**hycH (Formate hydrogenlyase maturation protein HycH) in Escherichia coli**

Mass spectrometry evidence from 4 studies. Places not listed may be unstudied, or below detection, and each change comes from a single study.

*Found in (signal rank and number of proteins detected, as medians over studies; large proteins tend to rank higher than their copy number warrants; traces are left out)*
cultured cells; #1300 of 2100 (3 studies, 1100 to 1300)

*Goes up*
soluble fraction of E. coli delta metC cells grown in minimal medium to stationary phase; Resc4 expression vs natural metC expression: quantified only in Resc4 soluble (n=3)

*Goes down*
Escherichia coli ATCC 25922 cells grown in LB to early stationary phase; corramycin (0.125x MIC) vs DMSO: 3-fold (n=4)